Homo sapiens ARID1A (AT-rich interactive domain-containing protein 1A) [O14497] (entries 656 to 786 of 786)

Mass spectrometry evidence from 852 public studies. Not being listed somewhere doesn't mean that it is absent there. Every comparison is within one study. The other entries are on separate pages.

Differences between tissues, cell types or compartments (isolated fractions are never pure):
nuclear vs cytoplasmic fraction, mock-infected [Homo sapiens foreskin fibroblasts]: 33-fold higher (n=3)
nuclear fraction vs cytoplasmic fraction [Homo sapiens HEK293F cells]: 12-fold higher (n=4)
microsomes vs cell lysate [human HEK293T cells expressing cleavable epitope-tagged SEC61b]: 1.4-fold lower (n=3)
HLE cells vs PH5CH hepatocytes [Homo sapiens]: 1.6-fold higher (n=3)
HT-29 cells vs iPSCs [Homo sapiens]: 1.4-fold lower (n=3)
HUVECs vs iPSCs [Homo sapiens]: 11-fold lower (n=3)
hiPS cells vs HEK293 cells, both carrying inducible KRAB-dCas9 [Homo sapiens]: 2.3-fold higher (n=3)
neurites vs somata, wild-type ZNF804A [Homo sapiens iPSC-derived cortical neurons]: 2.3-fold lower (n=5)
MoVes vs small EVs [extracellular vesicles from human MDA-MB-231 breast cancer cells]: 2.4-fold lower (n=3)
nucleus vs whole cell input [human neural stem cells]: 6.6-fold higher (n=4)
nucleus vs cytosol [human neural stem cells]: 28-fold higher (n=4)
RKO cells vs iPSCs [Homo sapiens]: 9.3-fold lower (n=3)

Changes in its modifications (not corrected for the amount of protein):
K1382 acetylation (O14497): MS-275 (3 µM, 24 h) vs untreated [human HAP1 cells]: 1.4-fold lower (n=3)
K1382 acetylation (O14497): KANSL2 knockout vs wild type [human JJN3 multiple myeloma cells]: 2-fold higher (n=4)
K1612 acetylation (O14497): MS-275 (3 µM, 24 h) vs untreated [human HAP1 cells]: 1.3-fold lower (n=3)
K1662 acetylation (O14497): HDAC3 knockout with catalytically inactive HDAC3 vs wild type [human HAP1 cells]: 1.4-fold higher (n=3)
K1662 acetylation (O14497): KANSL2 knockout vs wild type [human JJN3 multiple myeloma cells]: 1.8-fold higher (n=4)
K1795 acetylation (O14497): HDAC3 knockout with catalytically inactive HDAC3 vs wild type [human HAP1 cells]: 1.5-fold higher (n=3)
K1804 acetylation (O14497): MS-275 (3 µM, 24 h) vs untreated [human HAP1 cells]: 1.3-fold lower (n=3)
K1804 acetylation (O14497): HDAC3 knockout with catalytically inactive HDAC3 vs wild type [human HAP1 cells]: 1.5-fold higher (n=3)
K1808 acetylation (O14497): MS-275 (3 µM, 24 h) vs untreated [human HAP1 cells]: 1.4-fold lower (n=3)
K1808 acetylation (O14497): HDAC3 knockout with catalytically inactive HDAC3 vs wild type [human HAP1 cells]: 2.1-fold higher (n=3)
K1808 acetylation (O14497): KANSL2 knockout vs wild type [human JJN3 multiple myeloma cells]: 1.4-fold higher (n=4)
K1811 acetylation (O14497): MS-275 (3 µM, 24 h) vs untreated [human HAP1 cells]: 1.4-fold lower (n=3)
K1811 acetylation (O14497): HDAC3 knockout with catalytically inactive HDAC3 vs wild type [human HAP1 cells]: 1.6-fold higher (n=3)
K1811 acetylation (O14497): KANSL2 knockout vs wild type [human JJN3 multiple myeloma cells]: 1.6-fold higher (n=4)
K1819 acetylation (O14497): HDAC3 knockout with catalytically inactive HDAC3 vs wild type [human HAP1 cells]: 1.4-fold higher (n=3)
K1819 acetylation (O14497): KANSL2 knockout vs wild type [human JJN3 multiple myeloma cells]: 1.5-fold higher (n=4)
K1830 acetylation (O14497): HDAC3 knockout with catalytically inactive HDAC3 vs wild type [human HAP1 cells]: 1.4-fold higher (n=3)
K1830 acetylation (O14497): KANSL2 knockout vs wild type [human JJN3 multiple myeloma cells]: 1.3-fold higher (n=4)
K1905 acetylation (O14497): MS-275 (3 µM, 24 h) vs untreated [human HAP1 cells]: 1.4-fold lower (n=3)
K1938 acetylation (O14497): HDAC3 knockout with catalytically inactive HDAC3 vs wild type [human HAP1 cells]: 1.4-fold higher (n=3)
K1953 acetylation (O14497): HDAC3 knockout with catalytically inactive HDAC3 vs wild type [human HAP1 cells]: 1.6-fold higher (n=3)
K1953 acetylation (O14497): KANSL2 knockout vs wild type [human JJN3 multiple myeloma cells]: 1.4-fold higher (n=4)
K2033 acetylation (O14497): HDAC3 knockout with catalytically inactive HDAC3 vs wild type [human HAP1 cells]: 1.7-fold higher (n=3)
K25 acetylation (O14497): HDAC3 knockout with catalytically inactive HDAC3 vs wild type [human HAP1 cells]: 1.6-fold higher (n=3)
K250 acetylation (O14497): MS-275 (3 µM, 24 h) vs untreated [human HAP1 cells]: 1.3-fold lower (n=3)
K250 acetylation (O14497): HDAC3 knockout with catalytically inactive HDAC3 vs wild type [human HAP1 cells]: 1.8-fold higher (n=3)
K51 acetylation (O14497): HDAC3 knockout with catalytically inactive HDAC3 vs wild type [human HAP1 cells]: 1.3-fold higher (n=3)
S1134 phosphorylation (O14497): 10% serum (10 min) vs untreated [human HaCaT cells]: 4.3-fold lower (n=4)
S1134 phosphorylation (O14497): 10% serum (10 min) vs untreated [human ML-1 cells]: 1.6-fold lower (n=4)
S1184 phosphorylation (O14497): MRTX1257 (24 h) vs DMSO [human NCI-H358 lung cancer cells]: 1.5-fold higher (n=4)
S1184 phosphorylation (O14497): Salmonella infection (30 min) vs uninfected [human HCT116 cells]: 2.3-fold higher (n=3)
S1184 phosphorylation (O14497): Salmonella infection (2 h) vs uninfected [human HCT116 cells]: 1.8-fold higher (n=3)
S1184 phosphorylation (O14497): 14H SGK inhibitor vs DMSO, both with IGF1 [human HEK293 cells]: 1.4-fold lower (n=3)
S1184 phosphorylation (O14497): activation for 6 h vs unstimulated [human Jurkat T cells]: 1.7-fold lower (n=3)
S1184 phosphorylation (O14497): activation for 18 h vs unstimulated [human Jurkat T cells]: 1.5-fold lower (n=3)
S1184 phosphorylation (O14497): okadaic acid vs untreated [human retinal pigment epithelial cells]: 1.3-fold higher (n=3)
S1184 phosphorylation (O14497): SCF (8 min) vs untreated [human skin-derived mast cells cultured from skin]: 7.3-fold higher (n=3)
S1184 phosphorylation (O14497): ionizing irradiation vs untreated, urea lysis [human U2OS osteosarcoma cells]: 4.1-fold higher (n=3)
S1184 phosphorylation (O14497): ionizing irradiation vs untreated, RNA-Bee lysis [human U2OS osteosarcoma cells]: 4.5-fold higher (n=3)
S1195 phosphorylation (O14497): MRTX1257 (24 h) vs DMSO [human NCI-H358 lung cancer cells]: 1.4-fold higher (n=4)
S1204 phosphorylation (O14497): glucagon vs vehicle [human hepatocellular carcinoma cells, phosphopeptide-enriched]: quantified only in glucagon (n=4)
S1225 phosphorylation (O14497): 30 min anti-IgM stimulation vs unstimulated, both with DMSO solvent [human BL-2 Burkitt lymphoma cells]: 2.2-fold lower (n=2)
S1320 phosphorylation (O14497): 10% serum (10 min) vs untreated [human DLD-1 cells]: 2.9-fold lower (n=4)
S1513 phosphorylation (O14497): 10% serum (10 min) vs untreated [human BT-474 cells]: 1.5-fold higher (n=4)
S1513 phosphorylation (O14497): 10% serum (10 min) vs untreated [human DLD-1 cells]: 25-fold higher (n=4)
S1600 phosphorylation (O14497): vvDD-IL2 vaccinia virus infection vs mock [human PANC-1 pancreatic carcinoma cells]: 1.7-fold lower (n=4)
S1604 phosphorylation (O14497): 10% serum (10 min) vs untreated [human cardiac myocytes (HCM) in culture]: 1.6-fold higher (n=4)
S1604 phosphorylation (O14497): 10% serum (10 min) vs untreated [human DLD-1 cells]: 1.7-fold higher (n=4)
S1604 phosphorylation (O14497): 10% serum (10 min) vs untreated [human HaCaT cells]: 1.6-fold higher (n=4)
S1604 phosphorylation (O14497): Salmonella infection (30 min) vs uninfected [human HCT116 cells]: 1.7-fold lower (n=3)
S1604 phosphorylation (O14497): Salmonella infection for 2 h vs 30 min [human HCT116 cells]: 1.6-fold higher (n=3)
S1604 phosphorylation (O14497): 10% serum (10 min) vs untreated [human ML-1 cells]: 1.8-fold higher (n=4)
S1604 phosphorylation (O14497): 4 days vs 0 min of differentiation [human pluripotent stem cells differentiating into cerebral organoids]: 1.4-fold higher (n=4)
S1751 phosphorylation (O14497): hypoxia and glucose deprivation vs normoxia and glucose-replete [human 5637 bladder cancer cells]: 1.7-fold higher (n=3)
S1751 phosphorylation (O14497): activation for 6 h vs unstimulated [human Jurkat T cells]: 1.6-fold lower (n=3)
S1751 phosphorylation (O14497): copanlisib (24 h) vs vehicle control (24 h) [human pancreatic ductal adenocarcinoma cells]: 3.1-fold higher (n=3)
S1751 phosphorylation (O14497): copanlisib plus subasumstat (24 h) vs vehicle control (24 h) [human pancreatic ductal adenocarcinoma cells]: 2.7-fold higher (n=3)
S1751 phosphorylation (O14497): 4 days vs 0 min of differentiation [human pluripotent stem cells differentiating into cerebral organoids]: 2-fold higher (n=4)
S1751 phosphorylation (O14497): 8 days vs 0 min of differentiation [human pluripotent stem cells differentiating into cerebral organoids]: 2.2-fold higher (n=4)
S1755 phosphorylation (O14497): 30 min anti-IgM stimulation vs unstimulated, both with DMSO solvent [human BL-2 Burkitt lymphoma cells]: 1.4-fold higher (n=2)
S1755 phosphorylation (O14497): cisplatin for 24 h vs untreated, V5-CT45 cells [human OVCAR5 ovarian cancer cells]: 2.2-fold lower (n=4)
S1755 phosphorylation (O14497): DYRK1B-SFB overexpression (doxycycline, 36 h) vs DYRK1B control line [human RPE1 epithelial cells]: 3.1-fold higher (n=2)
S1798 phosphorylation (O14497): 4 days vs 0 min of differentiation [human pluripotent stem cells differentiating into cerebral organoids]: 1.5-fold higher (n=4)
S1798 phosphorylation (O14497): 8 days vs 0 min of differentiation [human pluripotent stem cells differentiating into cerebral organoids]: 1.5-fold higher (n=4)
S1801 phosphorylation (O14497): vvDD-IL2 vaccinia virus infection vs mock [human PANC-1 pancreatic carcinoma cells]: 1.4-fold higher (n=4)
S1919 phosphorylation (O14497): 30 min anti-IgM stimulation vs unstimulated, both with DMSO solvent [human BL-2 Burkitt lymphoma cells]: 1.7-fold higher (n=2)
S1944 phosphorylation (O14497): MRTX1257 (24 h) vs DMSO [human NCI-H358 lung cancer cells]: 1.4-fold higher (n=4)
S1944 phosphorylation (O14497): MRTX1257 (72 h) vs DMSO [human NCI-H358 lung cancer cells]: 1.7-fold lower (n=4)
S1944 phosphorylation (O14497): DYRK1B-SFB overexpression (doxycycline, 36 h) vs DYRK1B control line [human RPE1 epithelial cells]: 1.4-fold lower (n=2)
S232 phosphorylation (O14497): 10% serum (10 min) vs untreated [human HepG2 cells]: 240-fold higher (n=4)
S233 phosphorylation (O14497): 10% serum (10 min) vs untreated [human cardiac myocytes (HCM) in culture]: 27-fold higher (n=4)
S233 phosphorylation (O14497): DYRK1B-SFB overexpression (doxycycline, 36 h) vs DYRK1B control line [human RPE1 epithelial cells]: 1.3-fold lower (n=2)
S301 phosphorylation (O14497): 10% serum (10 min) vs untreated [human cardiac myocytes (HCM) in culture]: 1.8-fold higher (n=4)
S363 phosphorylation (O14497): CT45 siRNA vs control siRNA, untreated [human 59M ovarian cancer cells]: 2.3-fold lower (n=4)
S363 phosphorylation (O14497): activation for 15 min vs unstimulated [human Jurkat T cells]: 5-fold higher (n=3)
S363 phosphorylation (O14497): activation for 6 h vs unstimulated [human Jurkat T cells]: 6.6-fold higher (n=3)
S363 phosphorylation (O14497): activation for 18 h vs unstimulated [human Jurkat T cells]: 4.1-fold higher (n=3)
S363 phosphorylation (O14497): DYRK1B-SFB overexpression (doxycycline, 36 h) vs DYRK1B control line [human RPE1 epithelial cells]: 1.3-fold lower (n=2)
S363 phosphorylation (O14497): differentiated adipocytes (solvent) vs preadipocytes [differentiated human SGBS adipocytes at day 12 vs human SGBS preadipocytes]: 3.7-fold lower (n=4)
S367 phosphorylation (O14497): 10% serum (10 min) vs untreated [human HaCaT cells]: 22-fold higher (n=4)
S382 phosphorylation (O14497): 30 min anti-IgM stimulation vs unstimulated, both with DMSO solvent [human BL-2 Burkitt lymphoma cells]: 1.8-fold higher (n=2)
S382 phosphorylation (O14497): 10% serum (10 min) vs untreated [human cardiac myocytes (HCM) in culture]: 2.7-fold higher (n=4)
S382 phosphorylation (O14497): 10% serum (10 min) vs untreated [human DLD-1 cells]: 1.6-fold higher (n=4)
S382 phosphorylation (O14497): Salmonella infection (30 min) vs uninfected [human HCT116 cells]: 2.1-fold higher (n=3)
S382 phosphorylation (O14497): 10% serum (10 min) vs untreated [human ML-1 cells]: 1.6-fold higher (n=4)
S382 phosphorylation (O14497): cisplatin for 24 h vs untreated, V5-CT45 cells [human OVCAR5 ovarian cancer cells]: 1.6-fold lower (n=4)
S382 phosphorylation (O14497): SCF (8 min) vs untreated [human skin-derived mast cells cultured from skin]: 2.4-fold higher (n=3)
S382 phosphorylation (O14497): SCF (30 min) vs untreated [human skin-derived mast cells cultured from skin]: 2.5-fold higher (n=3)
S382 phosphorylation (O14497): SCF (8 min) vs untreated [human skin-derived mast cells cultured from foreskin tissue]: 2.4-fold higher (n=3)
S382 phosphorylation (O14497): SCF (30 min) vs untreated [human skin-derived mast cells cultured from foreskin tissue]: 2.5-fold higher (n=3)
S604 phosphorylation (O14497): 10% serum (10 min) vs untreated [human DLD-1 cells]: 2-fold higher (n=4)
S604 phosphorylation (O14497): 10% serum (10 min) vs untreated [human ML-1 cells]: 12-fold higher (n=4)
S604 phosphorylation (O14497): DYRK1B-SFB overexpression (doxycycline, 36 h) vs DYRK1B control line [human RPE1 epithelial cells]: 1.6-fold higher (n=2)
S607 phosphorylation (O14497): 10% serum (10 min) vs untreated [human ML-1 cells]: 5.9-fold higher (n=4)
S631 phosphorylation (O14497): 10% serum (10 min) vs untreated [human HaCaT cells]: 7-fold higher (n=4)
S696 phosphorylation (O14497): SARS-CoV-2 infection (24 h) vs mock [human A549-ACE2 cells]: 1.6-fold lower (n=3)
S696 phosphorylation (O14497): cisplatin for 24 h vs untreated, V5 control cells [human OVCAR5 ovarian cancer cells]: 1.8-fold higher (n=4)
S696 phosphorylation (O14497): cisplatin for 24 h vs untreated, V5-CT45 cells [human OVCAR5 ovarian cancer cells]: 2.5-fold higher (n=4)
S696 phosphorylation (O14497): DYRK1A(WT)-SFB overexpression vs parental [human RPE-1 retinal pigment epithelial cells]: 1.4-fold higher (n=4)
S696 phosphorylation (O14497): kinase-dead DYRK1A(K188R)-SFB vs wild-type DYRK1A-SFB overexpression [human RPE-1 retinal pigment epithelial cells]: 1.5-fold lower (n=4)
S696 phosphorylation (O14497): 2 µM rosiglitazone vs solvent control [differentiated human SGBS adipocytes at day 12]: quantified only in rosiglitazone (n=4)
S696 phosphorylation (O14497): differentiated adipocytes (solvent) vs preadipocytes [differentiated human SGBS adipocytes at day 12 vs human SGBS preadipocytes]: quantified only in preadipocytes (n=4)
S698 phosphorylation (O14497): 10% serum (10 min) vs untreated [human cardiac myocytes (HCM) in culture]: 26-fold lower (n=4)
S698 phosphorylation (O14497): SCF (30 min) vs untreated [human skin-derived mast cells cultured from skin]: 1.9-fold lower (n=3)
S698 phosphorylation (O14497): SCF (30 min) vs untreated [human skin-derived mast cells cultured from foreskin tissue]: 1.9-fold lower (n=3)
S698 phosphorylation (O14497): 10 µM ALGERNON (72 h) vs untreated [human U251 glioblastoma cells]: 1.5-fold lower (n=4)
S702 phosphorylation (O14497): SARS-CoV-2 infection (24 h) vs mock [human A549-ACE2 cells]: 1.5-fold lower (n=3)
S702 phosphorylation (O14497): activation for 15 min vs unstimulated [human Jurkat T cells]: 1.6-fold higher (n=3)
S702 phosphorylation (O14497): activation for 6 h vs unstimulated [human Jurkat T cells]: 1.5-fold higher (n=3)
S702 phosphorylation (O14497): activation for 18 h vs unstimulated [human Jurkat T cells]: 1.6-fold higher (n=3)
S702 phosphorylation (O14497): cisplatin for 24 h vs untreated, V5-CT45 cells [human OVCAR5 ovarian cancer cells]: 3.1-fold higher (n=4)
S702 phosphorylation (O14497): DYRK1B-SFB overexpression (doxycycline, 36 h) vs DYRK1B control line [human RPE1 epithelial cells]: 1.6-fold higher (n=2)
S715 phosphorylation (O14497): 10% serum (10 min) vs untreated [human cardiac myocytes (HCM) in culture]: 37-fold higher (n=4)
S730 phosphorylation (O14497): 10% serum (10 min) vs untreated [human cardiac myocytes (HCM) in culture]: 2.3-fold lower (n=4)
S730 phosphorylation (O14497): 10% serum (10 min) vs untreated [human DLD-1 cells]: 3.2-fold lower (n=4)
S730 phosphorylation (O14497): additional 10% serum (10 min) vs untreated [human SU-DHL-4 cells]: 2.2-fold higher (n=4)
S764 phosphorylation (O14497): cisplatin for 24 h vs untreated, V5 control cells [human OVCAR5 ovarian cancer cells]: quantified only in V5 cisplatin 24h (n=4)
T1888 phosphorylation (O14497): 10% serum (10 min) vs untreated [human cardiac myocytes (HCM) in culture]: 1.6-fold higher (n=4)
T377 phosphorylation (O14497): 10% serum (10 min) vs untreated [human HaCaT cells]: 45-fold higher (n=4)